**Vesicle-associated membrane protein-associated protein B (Vapb) in Mus musculus [Q9QY76] (entries 1 to 236 of 472)**

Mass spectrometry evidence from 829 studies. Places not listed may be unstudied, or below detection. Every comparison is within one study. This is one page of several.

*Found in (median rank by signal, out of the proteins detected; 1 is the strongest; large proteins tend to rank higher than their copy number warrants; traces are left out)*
- hepatoma cells; rank 100 of 8600 (1 study)
- muscle-tendon junction; rank 260 of 3400 (1 study)
- TtT/GF cells; rank 210 of 2000 (1 study)
- pancreatic islets; rank 360 of 5700 (6 studies, 220 to 980)
- pancreatic cancer cells; rank 410 of 7100 (1 study)
- dorsal root ganglion; rank 460 of 7900 (3 studies, 410 to 530)
- splenic red pulp macrophages; rank 420 of 6400 (1 study)
- visceral adipose tissue; rank 420 of 6300 (2 studies, 380 to 460)
- frontal cortex; rank 370 of 4200 (3 studies, 370 to 460)
- quadriceps muscle; rank 310 of 3100 (3 studies, 270 to 850)
- subcutaneous adipose tissue; rank 450 of 6200 (2 studies, 370 to 530)
- Neuro-2a cells; rank 420 of 5200 (4 studies, 340 to 440)
- mixed forebrain culture; rank 340 of 3300 (1 study)
- rectus femoris muscle; rank 310 of 2700 (1 study)
- liver sinusoidal endothelial cells; rank 490 of 6500 (1 study)
- gastrocnemius muscle; rank 290 of 2300 (6 studies, 220 to 420)
- GT1-7 cells; rank 380 of 3700 (1 study)
- late 2-cell embryo; rank 450 of 5200 (2 studies, 390 to 510)
- extensor digitorum longus muscle; rank 370 of 3400 (2 studies, 280 to 460)
- Hoxb8-derived macrophages; rank 420 of 4300 (1 study)
- MIN6 cells; rank 480 of 5600 (2 studies, 360 to 610)
- pancreatic cancer organoids; rank 460 of 5100 (1 study)
- tibialis anterior muscle; rank 280 of 1900 (4 studies, 210 to 470)
- skeletal muscle; rank 370 of 3200 (15 studies, middle half 230 to 480)
- cerebral microvessels; rank 310 of 2300 (1 study)
- soleus muscle; rank 340 of 2700 (9 studies, middle half 260 to 590)
- peritoneal mast cells; rank 450 of 4700 (1 study)
- brainstem; rank 470 of 5000 (2 studies, 330 to 600)
- right ventricle; rank 460 of 4800 (4 studies, 380 to 630)
- lung adenocarcinoma cells; rank 500 of 5500 (1 study)
- spinal cord; rank 390 of 3300 (6 studies, 250 to 800)
- late 1-cell embryo; rank 500 of 5200 (2 studies, 340 to 660)
- ventral tegmental area; rank 400 of 3200 (1 study)
- left ventricle; rank 490 of 4700 (6 studies, 400 to 670)
- pulmonary artery smooth muscle cells; rank 340 of 2200 (1 study)
- adipose tissue; rank 590 of 6500 (1 study)
- skeletal muscle fibers; rank 300 of 1700 (2 studies, 160 to 440)
- mini-oocytes; rank 570 of 6000 (1 study)
- muscle; rank 440 of 3500 (3 studies, 310 to 570)
- left atrium; rank 550 of 5300 (2 studies, 450 to 650)
- right atrium; rank 580 of 5500 (2 studies, 450 to 710)
- hippocampal neurons; rank 710 of 8000 (1 study)
- prefrontal cortex; rank 600 of 5600 (4 studies, 460 to 850)
- cultured hippocampal neurons; rank 540 of 4400 (1 study)
- EpH4 cells; rank 340 of 1800 (1 study)
- hepatocytes; rank 570 of 4900 (4 studies, 260 to 890)
- plantaris muscle; rank 140 of 300 (1 study)
- glomeruli; rank 810 of 9700 (1 study)
- gonadal white adipocytes; rank 720 of 7600 (1 study)
- granulosa cells; rank 470 of 3200 (1 study)
- BV-2 cells; rank 650 of 6000 (5 studies, 510 to 980)
- calvarial osteoblasts; rank 590 of 4800 (1 study)
- diaphragm; rank 660 of 6100 (1 study)
- astrocytes; rank 700 of 6800 (2 studies, 670 to 740)
- colon epithelium (Mus musculus with Citrobacter rodentium); rank 680 of 6300 (1 study)
- hypothalamus; rank 510 of 3600 (8 studies, middle half 420 to 630)
- IMG microglial cells; rank 750 of 7700 (2 studies, 630 to 870)
- primary neurons; rank 820 of 9200 (1 study)
- RIL-175 cells; rank 380 of 1900 (1 study)
- J774A.1 cells; rank 670 of 5900 (1 study)
- brown adipose tissue; rank 500 of 3300 (11 studies, middle half 430 to 600)
- gastric epithelial cells; rank 580 of 4400 (1 study)
- femur; rank 700 of 6200 (1 study)
- pericytes; rank 630 of 5000 (1 study)
- triceps brachii muscle; rank 400 of 2000 (1 study)
- mast cells; rank 730 of 6600 (1 study)
- epididymal white adipose tissue; rank 610 of 4600 (4 studies, 550 to 670)
- macrophages; rank 670 of 5500 (2 studies, 380 to 950)
- BMA3.1A7 cells; rank 670 of 5500 (1 study)
- olfactory bulb; rank 550 of 3600 (3 studies, 440 to 1200)
- midbrain; rank 650 of 5100 (1 study)
- γδT17 cells; rank 720 of 6100 (1 study)
- Pfa1 cells; rank 590 of 4100 (1 study)
- forearm bone; rank 750 of 6400 (1 study)
- cortical GFP-negative cells; rank 590 of 3900 (2 studies, 320 to 860)
- lung fibroblasts; rank 810 of 7100 (1 study)
- microglia; rank 740 of 6000 (9 studies, middle half 520 to 860)
- RAW264.7 cells (Mus musculus with Streptococcus suis); rank 520 of 2800 (1 study)
- KP-1 cells; rank 590 of 3600 (1 study)
- corpus callosum; rank 700 of 5100 (2 studies, 590 to 820)
- heart; rank 580 of 3400 (35 studies, middle half 440 to 660)
- cecal submucosal edema; rank 450 of 2100 (1 study)
- MII oocytes; rank 710 of 5200 (3 studies, 370 to 1100)
- renal proximal tubule cells; rank 450 of 2000 (1 study)
- pancreatic epithelial cells; rank 730 of 5400 (1 study)
- brain; rank 670 of 4400 (44 studies, middle half 590 to 1100)
- peritoneal exudate cells; rank 710 of 4700 (1 study)
- bone marrow-derived macrophages (Mus musculus with Mycobacterium avium); rank 480 of 2100 (1 study)
- glomerulus; rank 680 of 4200 (5 studies, 460 to 1200)
- neuroblastoma tumor; rank 970 of 8200 (2 studies, 660 to 1300)
- abscess interface (Mus musculus with Staphylococcus aureus); rank 500 of 2200 (1 study)
- pelvis; rank 840 of 6100 (1 study)
- neural retina; rank 850 of 6200 (2 studies, 580 to 1100)
- oocytes and preimplantation embryos; rank 550 of 2600 (1 study)
- testis; rank 780 of 5200 (9 studies, middle half 540 to 1100)
- full-grown oocytes; rank 610 of 3200 (2 studies, 490 to 740)
- bEnd.3 cells; rank 790 of 5300 (2 studies, 770 to 820)
- cerebral cortex; rank 740 of 4500 (15 studies, middle half 570 to 920)
- cerebellum; rank 660 of 3600 (11 studies, middle half 430 to 880)
- small intestine epithelium; rank 720 of 4200 (2 studies, 580 to 870)
- embryo; rank 820 of 5400 (2 studies, 350 to 1300)
- striatum; rank 770 of 4700 (11 studies, middle half 520 to 830)
- cardiomyocytes; rank 480 of 1800 (3 studies, 430 to 920)
- 4-cell embryo; rank 680 of 3600 (2 studies, 560 to 800)
- Y1 cells; rank 660 of 3400 (1 study)
- peritoneal macrophages; rank 940 of 6800 (1 study)
- heart infarct border zone; rank 620 of 2900 (1 study)
- small cell lung cancer cells; rank 870 of 5700 (1 study)
- heart left ventricle; rank 540 of 2200 (7 studies, 420 to 1200)
- kidney glomerulus; rank 1100 of 8800 (1 study)
- hippocampus; rank 740 of 4100 (47 studies, middle half 560 to 920)
- LM3 cells; rank 880 of 5800 (1 study)
- thalamus; rank 840 of 5200 (2 studies, 730 to 940)
- sciatic nerve; rank 940 of 6400 (5 studies, 660 to 1100)
- cortical cultures; rank 600 of 2700 (2 studies, 350 to 860)
- immortalized bone marrow-derived macrophages; rank 780 of 4400 (5 studies, 720 to 2500)
- bone marrow-derived macrophages; rank 780 of 4300 (12 studies, middle half 620 to 1000)
- aorta; rank 750 of 4000 (4 studies, 570 to 880)
- kidney abscess (Mus musculus with Staphylococcus aureus); rank 550 of 2100 (1 study)
- C2C12 myotubes; rank 730 of 3700 (4 studies, 420 to 970)
- NIH-3T3 cells; rank 850 of 4900 (7 studies, 530 to 1400)
- brain endothelial cells; rank 740 of 3700 (6 studies, 570 to 1400)
- pancreas; rank 1000 of 7000 (3 studies, 560 to 1800)
- KPK cells; rank 750 of 3700 (1 study)
- kidney medullary cells; rank 820 of 4200 (1 study)
- intestinal epithelial cells; rank 1100 of 7300 (1 study)
- cultured microglia; rank 1100 of 7000 (1 study)
- intestinal crypts; rank 780 of 3800 (2 studies, 690 to 860)
- colon epithelial cells; rank 870 of 4700 (5 studies, 550 to 1400)
- kidney cortex; rank 540 of 1800 (1 study)
- RAW264.7 cells; rank 790 of 3800 (6 studies, 300 to 1200)
- hippocampal CA pyramidal cell layer; rank 780 of 3800 (1 study)
- kidney tubules; rank 1000 of 6100 (2 studies, 940 to 1000)
- cortical astrocytes; rank 1000 of 6500 (1 study)
- spinal cord stem cell cultures; rank 910 of 4900 (1 study)
- 3T3-L1 adipocytes; rank 710 of 3000 (1 study)
- Pfa1 embryonic fibroblasts; rank 570 of 1900 (1 study)
- prostate; rank 730 of 3100 (2 studies, 720 to 730)
- liver; rank 880 of 4500 (88 studies, middle half 740 to 1100)
- bone marrow-derived dendritic cells; rank 710 of 2900 (2 studies, 620 to 790)
- Hoxb8 progenitor cells; rank 910 of 4800 (1 study)
- cortex; rank 770 of 3400 (4 studies, 290 to 1000)
- calvaria; rank 910 of 4600 (1 study)
- forebrain; rank 920 of 4700 (2 studies, 540 to 1300)
- Hepa 1-6 cells; rank 1100 of 6100 (2 studies, 700 to 1400)
- Purkinje cells; rank 700 of 2600 (1 study)
- marginal zone B cells; rank 970 of 4900 (1 study)
- oocytes; rank 830 of 3600 (5 studies, 280 to 1500)
- splenic marginal zone B cells; rank 970 of 4900 (1 study)
- retina; rank 860 of 3800 (14 studies, middle half 690 to 1000)
- neural progenitor cells; rank 890 of 4000 (2 studies, 620 to 1200)
- fibroblasts; rank 1100 of 6400 (2 studies, 1100 to 1200)
- C2C12 cells; rank 1100 of 6100 (2 studies, 770 to 1400)
- LLC cells; rank 1100 of 5500 (1 study)
- embryonic fibroblasts; rank 1000 of 5000 (25 studies, middle half 720 to 1200)
- ML-1 cells; rank 1200 of 7000 (1 study)
- spermatogonia; rank 1100 of 5900 (2 studies, 790 to 1400)
- B16-F10 cells; rank 1300 of 7400 (1 study)
- skin fibroblasts; rank 1100 of 5400 (1 study)
- tendon; rank 800 of 3000 (2 studies, 460 to 1100)
- cortical neurons; rank 1100 of 5200 (8 studies, middle half 910 to 1300)
- dentate gyrus; rank 930 of 3800 (2 studies, 920 to 940)
- subcutaneous white adipose tissue; rank 1200 of 5900 (2 studies, 1000 to 1300)
- gonadal adipose tissue; rank 1200 of 6400 (1 study)
- Paneth cells (Mus musculus with Salmonella enterica); rank 1000 of 4600 (1 study)
- cardiac outflow tract; rank 1200 of 6200 (1 study)
- muscle stem cells; rank 1200 of 5900 (2 studies, 490 to 1900)
- kidney; rank 1100 of 5100 (24 studies, middle half 1000 to 1300)
- intestine; rank 1200 of 6000 (4 studies, 890 to 1600)
- colon (Mus musculus with Citrobacter rodentium); rank 1100 of 4700 (1 study)
- inhibitory forebrain neurons; rank 970 of 3800 (1 study)
- B16 cells; rank 1200 of 5600 (1 study)
- motor cortex; rank 720 of 2100 (1 study)
- distal colon; rank 1200 of 6000 (1 study)
- spinal cord neural stem cells; rank 1200 of 5400 (1 study)
- ileum; rank 1200 of 6100 (1 study)
- lung tumor-derived cells; rank 680 of 1800 (1 study)
- MPC3 cells; rank 820 of 2500 (1 study)
- primary myoblasts; rank 1200 of 5000 (2 studies, 790 to 1500)
- cortico-hippocampal neurons; rank 1000 of 3800 (1 study)
- Paneth cells; rank 1100 of 4600 (1 study)
- jejunum; rank 1200 of 5400 (3 studies, 920 to 1300)
- proximal colon; rank 1300 of 5900 (1 study)
- head; rank 1300 of 5800 (1 study)
- AML12 cells; rank 1000 of 3900 (2 studies, 770 to 1300)
- lung; rank 1200 of 5000 (21 studies, middle half 840 to 1500)
- colon enterocytes; rank 650 of 1500 (1 study)
- flexor digitorum brevis muscle; rank 680 of 1700 (1 study)
- lung neutrophils; rank 1100 of 4000 (2 studies, 730 to 1400)
- pluripotent stem cells; rank 1400 of 7000 (1 study)
- 8-cell embryo; rank 1100 of 3900 (2 studies, 990 to 1100)
- spleen B cells; rank 1300 of 5900 (2 studies)
- osteoclasts; rank 990 of 3400 (1 study)
- immortalized macrophages; rank 1000 of 3400 (2 studies, 860 to 1100)
- MEF cells; rank 1200 of 5100 (1 study)
- embryo head; rank 1500 of 7400 (1 study)
- mesangial cells; rank 1000 of 3500 (1 study)
- circle of Willis; rank 1100 of 4000 (1 study)
- Hoxb8-derived neutrophils; rank 1100 of 3900 (1 study)
- lymph node fibroblastic reticular cells; rank 920 of 2800 (1 study)
- hematopoietic progenitor cells; rank 1400 of 6600 (1 study)
- cecum; rank 1100 of 4200 (1 study)
- lung tumor; rank 1200 of 5000 (2 studies, 1200 to 1300)
- morula; rank 1200 of 4300 (2 studies, 1100 to 1200)
- blood basophils; rank 1100 of 3700 (1 study)
- lymph node T cells; rank 1500 of 7000 (1 study)
- skin; rank 930 of 2600 (4 studies, 750 to 2900)
- spleen; rank 1400 of 6300 (12 studies, middle half 820 to 1800)
- colon absorptive progenitor cells; rank 740 of 1600 (1 study)
- dentate gyrus granule cell layer; rank 1100 of 3700 (1 study)
- stomach; rank 1600 of 7700 (3 studies, 1300 to 2000)
- blood progenitor cells; rank 1700 of 8300 (1 study)
- neural stem cells; rank 1200 of 4000 (3 studies, 900 to 1200)
- Th17 cells; rank 1200 of 4600 (2 studies, 1200 to 1300)
- CD8+ T cells; rank 1500 of 6600 (13 studies, middle half 1200 to 1900)
- embryonic cerebral cortex; rank 1400 of 6200 (2 studies, 1000 to 1900)
- superior mesenteric artery; rank 910 of 2400 (1 study)
- sublingual gland; rank 1200 of 3900 (1 study)
- forebrain excitatory neurons; rank 1300 of 4700 (1 study)
- ovary; rank 1600 of 6900 (2 studies, 1300 to 1900)
- medial prefrontal cortex; rank 940 of 2400 (1 study)
- cytotoxic T cells; rank 1600 of 6600 (5 studies, 1300 to 2000)
- colon secretory progenitor cells; rank 650 of 1100 (1 study)
- podocytes; rank 1400 of 5500 (2 studies, 1200 to 1600)
- colon crypt stem cells; rank 770 of 1600 (1 study)
- alveolar type 2 cells; rank 1200 of 3700 (1 study)
- submandibular gland; rank 1200 of 3900 (1 study)
- Th2 cells; rank 1600 of 7200 (2 studies, 1600 to 1700)
- MutuDC cells; rank 1600 of 6400 (1 study)
- Ba/F3 cells; rank 1400 of 5300 (2 studies, 1300 to 1500)
- intestinal organoids; rank 1300 of 4600 (3 studies, 960 to 2400)
- B cells; rank 1500 of 6000 (3 studies, 1200 to 5200)
- 1-cell embryo; rank 890 of 2000 (2 studies, 730 to 1000)
- preosteoclasts; rank 1500 of 5600 (1 study)
- CLU177 cells; rank 1300 of 4100 (1 study)
- leukemia stem cells; rank 1600 of 6100 (2 studies, 1400 to 1700)